## Oryza sativa REPA (Cysteine endopeptidase RepA) [Q7GDU7]

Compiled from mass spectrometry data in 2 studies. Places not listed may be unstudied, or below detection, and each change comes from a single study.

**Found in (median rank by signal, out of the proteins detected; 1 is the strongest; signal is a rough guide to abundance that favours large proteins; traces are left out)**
• anther  no. 200 of 1700 (1 study)
• leaf  no. 3400 of 7800 (1 study)

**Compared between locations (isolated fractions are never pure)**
• seed vs leaf, in Oryza sativa: 4.3x lower (n=3)